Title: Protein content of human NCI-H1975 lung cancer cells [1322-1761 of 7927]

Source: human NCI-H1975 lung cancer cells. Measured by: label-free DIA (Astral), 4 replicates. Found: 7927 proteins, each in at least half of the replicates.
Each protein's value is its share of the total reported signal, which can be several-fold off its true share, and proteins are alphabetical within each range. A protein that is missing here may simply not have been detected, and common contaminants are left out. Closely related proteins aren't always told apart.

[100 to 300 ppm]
• ACOT13
• ACP1
• ACSL3
• ADRM1
• ANXA6
• AP3D1
• ARL3
• BAG3
• BRIX1
• BTF3L4
• CARS1
• CCDC6
• CHMP2A
• CLTA
• COPS2
• COPS6
• COPZ1
• COX5B
• CRTAP
• CTSZ
• CUL1
• DDX27
• DNAJB11
• DNAJC7
• DNM1L
• DRG1
• EBNA1BP2
• EHD4
• EIF2AK2
• EML4
• ESD
• FADD
• FAF1
• FAHD1
• FAM120A
• FKBP8
• GAR1
• GATD3
• GBP1
• GDI1
• GFM1
• GFPT1
• GFUS
• GMFB
• GNAI3
• GPS1
• HACD3
• HDAC1
• HEATR1
• HLA-G
• IGF2BP3
• IMPDH1
• IST1
• LARP1
• LARS1
• LGALS3BP
• LONP1
• LYPLA1
• MAVS
• ME2
• MIA3
• MPRIP
• MRPS18B
• MRPS28
• MTCH1
• MTDH
• MYL3/MYL1
• NCEH1
• NDUFA12
• NDUFA4
• NDUFS3
• NDUFS6
• NDUFS7
• NHP2
• NOP2
• NRBP1
• NSUN5
• NUP153
• NUP205
• OGA
• PDE12
• PDLIM7
• PELP1
• PEPD
• PHPT1
• PLCG1
• PLOD3
• PMM2
• PPID
• PRKAR1A
• PRNP
• PRPS2
• PSMD3
• PYCR2
• QKI
• RAB6A
• RANBP6
• RAVER1
• RECQL
• RO60
• RPA3
• RPL7L1
• RPS27A
• S100A16
• SCAMP2
• SCO1
• SEC11A
• SEPTIN11
• SEPTIN6
• SERF2
• SF1
• SF3B4
• SFXN1
• SNW1
• SRI
• SRPRA
• SRSF4
• STAT1
• STAT3
• STAU1
• SYAP1
• TGM2
• TM9SF2
• TMCO1
• TNPO3
• TPD52
• TRMT1
• TSFM
• TST
• TTC1
• TYMS
• UBE2V2
• UBR4
• UFD1
• USF3
• VAT1
• WASHC4
• WDR18

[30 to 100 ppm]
• ABCF3
• ABHD14B
• ACADM
• ACOT9
• ADGRE5
• ADISSP
• AFG3L2
• AGK
• AIFM2
• AKR7A2
• ALKBH5
• ANXA8L1/ANXA8
• AP1S1
• AP2S1
• AP3B1
• APOBEC3C
• APRT
• ARHGEF2
• ARL1
• ARMCX3
• ARPC1A
• ASNS
• ASPH
• ATAD3A
• ATP2B4
• ATP6V1B2
• ATXN10
• ATXN2L
• C11orf98
• CBX1
• CCDC47
• CCDC50
• CD9
• CDC34
• CDC5L
• CENPV
• CERS2
• CHMP3
• CHMP6
• CLINT1
• CLPB
• CLPP
• CMBL
• CNTNAP4
• COA3
• COG6
• COPG2
• COPS8
• CPOX
• CPT1A
• CRABP2
• CSNK1A1
• CSNK2A1
• CSTF1
• CTBP1
• CUL5
• CUTC
• CWC15
• CWF19L1
• CZIB
• DAP3
• DCPS
• DCTN3
• DCUN1D5
• DDX47
• DHRS4
• DHX30
• DLG1
• DNAAF5
• DNAJC19
• DNM3
• DPM1
• DUSP3
• DYNLRB2/DYNLRB1
• DYNLT3
• ECE1
• EIF1/EIF1B
• EIF2B1
• EIF2B2
• EPDR1
• ERLIN1
• ESYT2
• EXOSC10
• EXOSC4
• EXOSC7
• FAM98A
• FIS1
• FLNC
• FOXK1
• FTH1
• FUBP3
• FUNDC2
• GALK1
• GALNT7
• GBA1
• GEMIN5
• GMPPB
• GNL3L
• GNPDA1
• GOLIM4
• GPD2
• GPRC5A
• GPX4
• GSTM3
• GTF2F2
• GYG1
• H1-3
• H2BK1/H2BC26
• HAT1
• HCFC1
• HDGFL2
• HEXIM1
• HSD17B11
• HSPA14
• IGF2BP2
• IGF2R
• ILKAP
• ILVBL
• IPO9
• IRF3
• ISYNA1
• ITGA3
• ITPA
• KLC1
• L3HYPDH
• LIN7A/LIN7C
• LMAN2
• LPCAT1
• LRPAP1
• LRRFIP2
• LSG1
• M6PR
• MAP2K4
• MAP7D3
• MAPKAPK5
• MARCKSL1
• MCMBP
• ME1
• MESD
• MIA2
• MOB1A/MOB1B
• MOGS
• MON2
• MORF4L2
• MPDU1
• MRPL1
• MRPL15
• MRPL27
• MRPL54
• MRPL57
• MRPL9
• MRPS18A
• MRPS26
• MRPS30
• MRPS33
• MRPS6
• MRPS9
• MTHFD2
• MTREX
• MVD
• NAPA
• NCALD/HPCAL1/HPCA
• NCAPG
• NCAPH
• NCLN
• NDUFA13
• NDUFA8
• NDUFAF2
• NDUFB11
• NDUFS5
• NDUFV3
• NFS1
• NIT2
• NNT
• NOMO1/NOMO2
• NOP10
• NOP16
• NOPCHAP1
• NPLOC4
• NSA2
• NSDHL
• NT5C2
• NUDT5
• NUP133
• NUP50
• OSTF1
• PAFAH1B2
• PARP4
• PARVA
• PCYOX1
• PDCL3
• PDP1
• PEG10
• PFKM
• PGM2L1
• PITRM1
• PLS1
• PNO1
• POLE3
• POLR2A
• POLR2E
• POLR2H
• PPAN
• PPME1
• PPP1R12A
• PPP1R14B
• PPP2R5D
• PPP6R3
• PRPF4
• PRPF6
• PSAP
• PTPN11
• PURA
• PWP1
• QTRT1
• RAB18
• RAB35
• RAC2
• RANBP2
• RAP1B/RAP1BL
• RAP1GDS1
• RBM17
• RDH14
• RELA
• RFC5
• RGS10
• RHOC
• ROCK1
• RPP30
• RPS27L
• RRS1
• SAMM50
• SCAF11
• SCFD1
• SCP2
• SEC23B
• SERPINB1
• SGPL1
• SH3GLB1
• SLIT1
• SLK
• SNAP29
• SNX2
• SNX6
• SOAT1
• SPTLC1
• SRPK1
• SRSF5
• STAG2
• STIM1
• STOM
• STT3B
• TACC2
• TACO1
• TAX1BP3
• TBL1XR1
• TCAF1
• TCEA1
• TCEAL3
• TCERG1
• TJP1
• TM9SF4
• TMED9
• TMEM248
• TMEM97
• TNKS1BP1
• TOR1AIP2
• TP53RK
• TPP2
• TSR1
• TTLL12
• TUBB2A/TUBB2B
• UBA2
• UBA5
• UBE2H
• UBQLN1
• UBQLN2
• UBTF
• UCHL3
• UCHL5
• UCK2
• UFL1
• UFM1
• UNC45A
• USP10
• VAMP7
• VPS16
• VPS26B
• WDR12
• WDR43
• WDR5
• WDR77
• WDR82
• XPO5
• XPO6
• XPOT
• YAP1
• YTHDF2
• ZC3H18
• ZFR
• ZMPSTE24
• ZNRD2